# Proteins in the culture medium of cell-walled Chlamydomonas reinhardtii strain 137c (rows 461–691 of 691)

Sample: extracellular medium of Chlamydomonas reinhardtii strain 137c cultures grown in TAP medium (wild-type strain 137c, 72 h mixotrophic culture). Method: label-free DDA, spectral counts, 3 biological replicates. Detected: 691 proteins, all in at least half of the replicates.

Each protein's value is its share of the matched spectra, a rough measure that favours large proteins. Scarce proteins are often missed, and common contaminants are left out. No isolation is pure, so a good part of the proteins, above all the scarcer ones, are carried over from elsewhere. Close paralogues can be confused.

- CHLREDRAFT_133001, Predicted protein [A8JG85]	0.029%
- CHLREDRAFT_188737, Predicted protein [A8IL98]	0.028%
- PRPL6, Plastid ribosomal protein L6 [A8J503]	0.028%
- CHLREDRAFT_147738, Plastocyanin-like protein [A8IUY6]	0.028%
- UROD3, Uroporphyrinogen decarboxylase [A8I9S9]	0.028%
- CHLREDRAFT_193044, Predicted protein [A8J8J3]	0.028%
- RPS25, Ribosomal protein S25 [A8IZ36]	0.028%
- CHLREDRAFT_122124, Predicted protein [A8JDV2]	0.028%
- CHLREDRAFT_191810, Predicted protein [A8J1H4]	0.028%
- CHLREDRAFT_183481, Glucose-6-phosphate 1-epimerase [A8ITZ0]	0.028%
- GOX2, Glyoxal or galactose oxidase [A8I596]	0.028%
- CHLREDRAFT_167562, Acylaminoacyl-peptidase [A8I517]	0.028%
- CHLRE_05g240850v5, Hydroxymethylpyrimidine phosphate synthase [A8J841]	0.028%
- CHLREDRAFT_194611, Golgi apparatus protein 1 [A8JFZ2]	0.027%, found in 2 of 3
- CHLREDRAFT_185733, Predicted protein [A8JEX3]	0.027%
- CHLREDRAFT_158640, Predicted protein [A8J4W5]	0.027%, found in 2 of 3
- CHLREDRAFT_178046, Predicted protein [A8JBI2]	0.027%
- CHLREDRAFT_170366, Predicted protein [A8IRC9]	0.027%
- ELG25, Exostosin-like glycosyltransferase [A8JGB9]	0.026%
- rpl23, Large ribosomal subunit protein uL23c [Q8HTL3]	0.026%
- PRPL4, Plastid ribosomal protein L4 [Q84U22]	0.026%
- CHLREDRAFT_144853, Predicted protein [A8IMH9]	0.026%
- FKB12, Peptidylprolyl isomerase [A8HUK0]	0.026%
- CIS1, Citrate synthase [A8JHC9]	0.026%
- CHLREDRAFT_126059, Small ribosomal subunit protein uS2 [A8IB25]	0.026%
- CHLREDRAFT_96122, Predicted protein [A8JEJ3]	0.026%
- CHLREDRAFT_196282, Uncharacterized protein [A8HYQ6]	0.025%, found in 2 of 3
- CHLREDRAFT_350, Phosphomannomutase [A8IV36]	0.025%, found in 2 of 3
- CHLREDRAFT_95228, Predicted protein [A8J1Y9]	0.025%
- CHLREDRAFT_177196, Predicted protein [A8J9M1]	0.025%
- RPS11, Ribosomal protein S11 [A8JHC3]	0.025%
- PRPL17, Plastid ribosomal protein L17 [A8I3M4]	0.024%
- PRL2, Predicted extracellular protein [A8JHR5]	0.024%
- H4-I, Histone H4 [P50566]	0.024%
- ZMP1, Zinc-metallopeptidase-like protein [A8JD49]	0.024%
- CHLREDRAFT_190121, Predicted protein [A8HNA1]	0.024%, found in 2 of 3
- CHLREDRAFT_179188, Predicted protein [A8JEC4]	0.024%
- Q3HTK1, Pherophorin-C6 protein	0.024%
- CHLREDRAFT_160684, Predicted protein [A8ICQ1]	0.024%
- RPL17, Ribosomal protein L17 [A8HS59]	0.024%
- CHLREDRAFT_192719, Predicted protein [A8J840]	0.024%
- CHLREDRAFT_192162, Nucleosome assembly protein [A8J513]	0.024%
- CHLREDRAFT_137973, Nucleotide-diphospho-sugar transferase domain-containing protein [A8J2E5]	0.024%
- GLN1, Glutamine synthetase cytosolic isozyme [Q42688]	0.023%, found in 2 of 3
- PBD1, Proteasome subunit beta type [A8JAI8]	0.023%, found in 2 of 3
- CHLREDRAFT_167270, Predicted protein [A8HX54]	0.023%, found in 2 of 3
- CHLREDRAFT_79261, Predicted protein [A8HPH4]	0.023%, found in 2 of 3
- CHLREDRAFT_188024, Predicted protein [A8HTV8]	0.023%, found in 2 of 3
- RPS27a, Ribosomal protein S27a [A8HVK4]	0.023%
- CHLREDRAFT_190985, Predicted protein [A8IZQ8]	0.023%
- CHLREDRAFT_176269, Predicted protein [A8J5Z2]	0.022%
- CHLREDRAFT_149576, Predicted protein [A8J1H7]	0.022%
- RPL27, 60S ribosomal protein L27 [A8IQC1]	0.022%
- CHLREDRAFT_184282, Uncharacterized protein [A8J112]	0.022%
- PRPL15, Plastid ribosomal protein L15 [A8JAL6]	0.022%
- CHLREDRAFT_94234, Predicted protein [A8IKW9]	0.022%
- CHLREDRAFT_179359, Predicted protein [A8JF67]	0.022%
- CHLREDRAFT_120172, Predicted protein [A8J8C7]	0.022%
- RPL11, Large ribosomal subunit protein uL5 [P50881]	0.022%
- PRL6, Predicted extracellular protein [A8HV39]	0.022%
- ELG5, Exostosin-like glycosyltransferase [A8IXE5]	0.022%
- ch3-IV, Histone H3 type 3 [P50564]	0.022%
- MMP12, Matrix metalloproteinase [A8JA49]	0.022%
- CEP3, Cysteine endopeptidase [A8HP78]	0.022%
- RPL18, Ribosomal protein L18 [A8IKZ2]	0.022%
- CHLREDRAFT_184683, Predicted protein [A8J4Y9]	0.022%
- CHLREDRAFT_100842, Predicted protein [A8ISK5]	0.022%
- CHLREDRAFT_105119, Predicted protein [A8J6T0]	0.022%
- CHLREDRAFT_172331, Predicted protein [A8HP62]	0.021%, found in 2 of 3
- GGH1, Gamma-glutamyl hydrolase [A8I683]	0.021%, found in 2 of 3
- CHLREDRAFT_173725, Alpha-amylase-like protein [A8IZ00]	0.021%, found in 2 of 3
- ISG-C2, Hydroxyproline-rich cell wall protein [A8JBJ0]	0.021%
- CHLREDRAFT_175796, Predicted protein [A8J7J9]	0.021%
- RPL19, Ribosomal protein L19 [A8IA18]	0.02%
- SIR1, Ferredoxin-sulfite reductase [A8JBI5]	0.02%
- FAP5, Flagellar associated protein [A8JAI0]	0.02%
- ACP2, Acyl carrier protein [Q6UKY5]	0.02%
- SSA10, Predicted protein [A8IXM4]	0.02%
- CHLREDRAFT_113074, Uncharacterized protein [A8I6D1]	0.02%
- CHLREDRAFT_149066, Small ubiquitin-related modifier [A8J3A8]	0.02%
- CHLREDRAFT_117550, Predicted protein [A8IUJ4]	0.02%
- HSP22F, Heat shock protein 22F [A8HNU9]	0.02%, found in 2 of 3
- GCSH, Glycine cleavage system H protein [A8HYD5]	0.02%
- CHLREDRAFT_165809, Speract/scavenger receptor, transmembrane glycoprotein [A8IBD2]	0.019%, found in 2 of 3
- ACS2, Acetyl CoA synthetase [A8JCQ8]	0.019%, found in 2 of 3
- CHLREDRAFT_191936, Predicted protein [A8J2Q1]	0.019%, found in 2 of 3
- tufA, Elongation factor Tu, chloroplastic [P17746]	0.019%, found in 2 of 3
- CHLREDRAFT_191584, Amidohydrolase-related domain-containing protein [A8J3T4]	0.019%, found in 2 of 3
- GLK1, Glucokinase [A8HQP1]	0.019%, found in 2 of 3
- PRPS15, 30S ribosomal protein S15 [A8HWZ8]	0.019%
- CHLREDRAFT_142283, High mobility group protein [A8HXE1]	0.018%
- CHLREDRAFT_107359, Predicted protein [A8JDX3]	0.018%
- CHLREDRAFT_186326, Speract/scavenger receptor, transmembrane glycoprotein [A8ICD6]	0.018%
- GRX2, Glutaredoxin, CPYC type [A8IYH1]	0.018%
- PRPS17, Plastid ribosomal protein S17 [A8JGS2]	0.018%
- PRPL24, Plastid ribosomal protein L24 [A8J9D9]	0.018%, found in 2 of 3
- CHLREDRAFT_188457, Predicted protein [A8IGQ5]	0.018%
- VFL2, Caltractin [P05434]	0.018%
- CHLREDRAFT_188886, Predicted protein [A8INE8]	0.018%
- CHLREDRAFT_148896, Uncharacterized protein [A8J089]	0.018%, found in 2 of 3
- RPS19, Ribosomal protein S19 [A8I403]	0.017%, found in 2 of 3
- CHLREDRAFT_191889, Predicted protein [A8J1U5]	0.017%, found in 2 of 3
- CHLREDRAFT_145770, Elongation factor EF-3 [A8ISZ1]	0.017%, found in 2 of 3
- CHLREDRAFT_173750, Predicted protein [A8IZ25]	0.017%, found in 2 of 3
- DXR1, 1-deoxy-D-xylulose 5-phosphate reductoisomerase [A8IY85]	0.017%, found in 2 of 3
- CHLREDRAFT_120875, Predicted protein [A8J9U5]	0.017%, found in 2 of 3
- Fer1, Ferritin [Q8LRU1]	0.017%, found in 2 of 3
- ATPvB, Vacuolar ATP synthase subunit B [A8IA45]	0.017%, found in 2 of 3
- EZY22, NAD-dependent epimerase/dehydratase [A2PZD2]	0.017%, found in 2 of 3
- CHLREDRAFT_157234, Beta-ureidopropionase [A8HPY4]	0.017%, found in 2 of 3
- CHLREDRAFT_185022, Enoyl reductase (ER) domain-containing protein [A8J6Y3]	0.017%, found in 2 of 3
- CHLREDRAFT_173667, Predicted protein [A8J001]	0.017%
- CHLREDRAFT_178063, Predicted protein [A8JBK1]	0.017%, found in 2 of 3
- CHLREDRAFT_196839, Predicted protein [A8JEH6]	0.016%
- GAS31, Cell wall protein pherophorin [Q4U2V7]	0.016%
- CHLREDRAFT_190138, Iron-binding zinc finger CDGSH type domain-containing protein [A8HND3]	0.016%
- CHLREDRAFT_141622, Predicted protein [A8I2Q2]	0.016%
- DNJ32, DnaJ-like protein [A8J846]	0.016%
- ch1, Histone H1 [Q39576]	0.016%
- CHLRE_12g554850v5, Thioredoxin h2 [A8IYP5]	0.016%
- CHLREDRAFT_189474, Predicted protein [A8IT91]	0.016%, found in 2 of 3
- CHLREDRAFT_117386, Predicted protein [A8IWJ1]	0.016%
- GDH2, Glutamate dehydrogenase [A8JGD1]	0.016%
- CHLREDRAFT_166687, Uncharacterized protein [A8I3E4]	0.016%
- PHC12, Cell wall protein pherophorin-C12 [A8JEK7]	0.016%
- NTR3, Thioredoxin reductase [A8JFV6]	0.016%
- CHLREDRAFT_193786, Purple acid phosphatase [A8JC41]	0.016%, found in 2 of 3
- CHLREDRAFT_175039, Predicted protein [A8J1S8]	0.016%, found in 2 of 3
- Pmp1, LciB [Q0ZAI6]	0.016%, found in 2 of 3
- IDS1, 4-hydroxy-3-methylbut-2-enyl diphosphate reductase [A8JEV9]	0.016%, found in 2 of 3
- PBG1, Proteasome subunit beta [A8J212]	0.016%, found in 2 of 3
- CYN18-2, Peptidyl-prolyl cis-trans isomerase [A8JGI0]	0.016%, found in 2 of 3
- AAP1, Aspartyl aminopeptidase-like protein [A8IGM2]	0.016%, found in 2 of 3
- CHLREDRAFT_102984, Predicted protein [A8IYL9]	0.016%, found in 2 of 3
- CHLREDRAFT_178809, Predicted protein [A8JDP9]	0.015%, found in 2 of 3
- CHLREDRAFT_188942, Eukaryotic initiation factor 4A-like protein [A8IP17]	0.015%, found in 2 of 3
- CHLREDRAFT_167047, Predicted protein [A8HVM3]	0.015%, found in 2 of 3
- CHLREDRAFT_157820, Acylphosphatase [A8IYX0]	0.015%, found in 2 of 3
- CHLREDRAFT_178301, Predicted protein [A8JC76]	0.015%, found in 2 of 3
- YPTC1, GTP-binding protein YPTC1 [Q39571]	0.015%, found in 2 of 3
- CHLREDRAFT_190281, Cupin 2 conserved barrel domain-containing protein [A8IVH0]	0.015%, found in 2 of 3
- CHLREDRAFT_166346, Predicted protein [A8I8K3]	0.015%, found in 2 of 3
- PRO1, Profilin [Q94KS3]	0.015%, found in 2 of 3
- PHC4, Cell wall protein pherophorin-C4 [A8IYF5]	0.014%, found in 2 of 3
- CHLREDRAFT_111806, Predicted protein [A8I963]	0.014%, found in 2 of 3
- CHLREDRAFT_146201, Predicted protein [A8HPB2]	0.014%
- CHLREDRAFT_179989, Predicted protein [A8JGS5]	0.014%
- CHLREDRAFT_168508, Predicted protein [A8HS92]	0.014%
- CYN38, Peptidyl-prolyl cis-trans isomerase, cyclophilin-type [A8IRU6]	0.014%, found in 2 of 3
- CHLREDRAFT_168996, Predicted protein [A8IED3]	0.014%, found in 2 of 3
- MSD2, Superoxide dismutase [A8JAX1]	0.014%, found in 2 of 3
- LciC, Low-CO2 inducible protein [Q75NZ1]	0.014%, found in 2 of 3
- TRXM, Thioredoxin M-type, chloroplastic [P23400]	0.014%, found in 2 of 3
- CHLREDRAFT_101411, Predicted protein [A8HM32]	0.014%, found in 2 of 3
- NTR1, NADPH-dependent thioredoxin reductase 1 [Q8H6T2]	0.014%, found in 2 of 3
- FDH1, S-(hydroxymethyl)glutathione dehydrogenase [A8IY20]	0.014%, found in 2 of 3
- CPX2, Coproporphyrinogen III oxidase [Q4U0V8]	0.014%, found in 2 of 3
- CHLREDRAFT_130434, Methylmalonate semi-aldehyde dehydrogenase [A8J3L9]	0.013%, found in 2 of 3
- ARD1, 1,2-dihydroxy-3-keto-5-methylthiopentene dioxygenase [A8IY04]	0.013%, found in 2 of 3
- HLA8, High light-induced nuclease [A8HN65]	0.013%, found in 2 of 3
- CHLREDRAFT_97144, Predicted protein [A8I8V5]	0.013%, found in 2 of 3
- CHLREDRAFT_153630, Predicted protein [A8JES5]	0.013%, found in 2 of 3
- CHLREDRAFT_82554, Predicted protein [A8JEN9]	0.013%, found in 2 of 3
- CHLREDRAFT_139747, Thioredoxin domain-containing protein [A8JDA2]	0.013%, found in 2 of 3
- CHLREDRAFT_191681, Predicted protein [A8J252]	0.013%, found in 2 of 3
- CHLREDRAFT_166958, Predicted protein [A8I2A7]	0.013%, found in 2 of 3
- CHLREDRAFT_192620, Predicted protein [A8J5N1]	0.012%, found in 2 of 3
- MMP14, Gametolysin-like matrix metalloproteinase [A8IZC4]	0.012%, found in 2 of 3
- CHLREDRAFT_178706, Predicted protein [A8JD68]	0.012%, found in 2 of 3
- RPL32, Ribosomal protein L32 [A8J2G4]	0.012%
- PRPS5, Plastid ribosomal protein S5 [A8J8M5]	0.012%, found in 2 of 3
- CHLREDRAFT_153783, Predicted protein [A8JFB5]	0.012%, found in 2 of 3
- CHLREDRAFT_170056, Predicted protein [A8IMZ0]	0.012%, found in 2 of 3
- RPS23, Ribosomal protein S23 [A8IJQ4]	0.012%, found in 2 of 3
- HSP70E, Heat shock protein 70E [A8J3P5]	0.012%, found in 2 of 3
- CHLREDRAFT_188593, 2-C-methyl-D-erythritol 2,4-cyclodiphosphate synthase [A8IJL3]	0.012%, found in 2 of 3
- CHLREDRAFT_184386, High mobility group protein [A8J3F0]	0.012%, found in 2 of 3
- SQD1, UDP-sulfoquinovose synthase [Q763T6]	0.012%, found in 2 of 3
- CHLREDRAFT_154370, DEK-C domain-containing protein [A8JH97]	0.012%, found in 2 of 3
- ELG24, Exostosin-like glycosyltransferase [A8IZQ3]	0.012%, found in 2 of 3
- CHLREDRAFT_184699, Predicted protein [A8J521]	0.012%, found in 2 of 3
- CHLREDRAFT_127051, Ketoreductase domain-containing protein [A8I6B9]	0.012%, found in 2 of 3
- CHLREDRAFT_143867, Predicted protein [A8IE04]	0.012%, found in 2 of 3
- CHLREDRAFT_173744, Predicted protein [A8IZ17]	0.012%, found in 2 of 3
- CYN20-2, Peptidyl-prolyl cis-trans isomerase [A8IY43]	0.011%, found in 2 of 3
- CHLREDRAFT_131550, Protein phosphatase 2A regulatory subunit [A8J709]	0.011%, found in 2 of 3
- CHLREDRAFT_190424, Kelch repeat protein [A8IWE8]	0.011%, found in 2 of 3
- CHLREDRAFT_151492, Alpha 1,4-glycosyltransferase domain-containing protein [A8J8L5]	0.011%, found in 2 of 3
- FKB16-3, Peptidylprolyl isomerase [A8IW09]	0.011%, found in 2 of 3
- FAP215, Flagellar associated protein [A8IDD2]	0.011%, found in 2 of 3
- CHLREDRAFT_191524, Predicted protein [A8J3G5]	0.011%, found in 2 of 3
- CHLREDRAFT_142763, Predicted protein [A8I6U3]	0.011%, found in 2 of 3
- CHLREDRAFT_127740, CR019 protein [Q84X78]	0.01%, found in 2 of 3
- PETs, Polyprotein of EF-Ts, chloroplastic [A8J637]	0.01%, found in 2 of 3
- PKL1, Serine/threonine-protein phosphatase [A8HNE3]	0.01%, found in 2 of 3
- CHLREDRAFT_189638, Uncharacterized protein [A8IUA3]	0.01%, found in 2 of 3
- EIF5Ba, Eukaryotic initiation factor [A8IAC7]	0.01%, found in 2 of 3
- RPS5, Ribosomal protein S5 [A8J2I5]	0.01%, found in 2 of 3
- CHLREDRAFT_132204, Predicted protein [A8JC08]	0.0097%, found in 2 of 3
- CHLREDRAFT_123154, Predicted protein [A8JH71]	0.0097%, found in 2 of 3
- Pgp1, Phosphoglycolate phosphatase [Q948T5]	0.0097%, found in 2 of 3
- CHLREDRAFT_57332, Predicted protein [A8IZD8]	0.0097%, found in 2 of 3
- CHLREDRAFT_178140, Predicted protein [A8JC18]	0.0097%, found in 2 of 3
- HON1, Histone H1 [A8HRZ0]	0.0097%, found in 2 of 3
- CHLRE_10g456100v5, NAD(P)H dehydrogenase (quinone) [Q19VH5]	0.0097%, found in 2 of 3
- CHLREDRAFT_190655, Predicted protein [A8IUT0]	0.0097%, found in 2 of 3
- RPL36, 60S ribosomal protein L36 [A8JHU2]	0.0097%, found in 2 of 3
- FAP278, Flagellar associated protein, adenosine kinase-like protein [A8IXD1]	0.0096%, found in 2 of 3
- CHLREDRAFT_101528, 6-phosphogluconolactonase-like protein [A8HQW1]	0.0096%, found in 2 of 3
- CHLREDRAFT_187422, Uncharacterized protein [A8I5W8]	0.0096%, found in 2 of 3
- CHLREDRAFT_173432, Predicted protein [A8IYP3]	0.0096%, found in 2 of 3
- PRPL9, Plastid ribosomal protein L9 [A8IYS1]	0.0096%, found in 2 of 3
- CHLREDRAFT_191884, Predicted protein [A8J1U2]	0.0096%, found in 2 of 3
- PBA1, Proteasome subunit beta type [A8J1X5]	0.0096%, found in 2 of 3
- CHLREDRAFT_206213, YCII-related protein [A8JGZ8]	0.0096%, found in 2 of 3
- ATP2, ATP synthase subunit beta, mitochondrial [P38482]	0.0083%, found in 2 of 3
- FAP18, Flagellar associated protein [A8HZT8]	0.0083%, found in 2 of 3
- PSAE, Photosystem I reaction center subunit IV, chloroplastic [P12352]	0.0083%, found in 2 of 3
- PRPS20, Plastid ribosomal protein S20 [A8JDN4]	0.0083%, found in 2 of 3
- UROD1, Uroporphyrinogen decarboxylase [A8JC21]	0.0077%, found in 2 of 3
- EZY12, UDP-glucose 6-dehydrogenase [A2PZC3]	0.0077%, found in 2 of 3
- CHLREDRAFT_159587, Predicted protein [A8JCJ3]	0.0077%, found in 2 of 3
- CHLREDRAFT_111407, Predicted protein [A8IC88]	0.0077%, found in 2 of 3
- CHLREDRAFT_141056, Threonine aldolase family protein [A8ICF1]	0.0077%, found in 2 of 3
- CHLREDRAFT_188892, Potential GTPase activation protein [A8INH1]	0.0077%, found in 2 of 3
- DAL1, Allantoinase [A8IWA3]	0.0077%, found in 2 of 3
- CHLREDRAFT_103881, Predicted protein [A8J3L2]	0.0077%, found in 2 of 3
- RPL22, Ribosomal protein L22 [A8JI94]	0.0077%, found in 2 of 3
- CHLREDRAFT_158644, Predicted protein [A8J4X0]	0.0077%, found in 2 of 3
- CHLREDRAFT_193011, Predicted protein [A8J989]	0.0077%, found in 2 of 3
- CHLREDRAFT_54374, Phosphoribosylformylglycinamidine cyclo-ligase [A8I6R4]	0.0077%, found in 2 of 3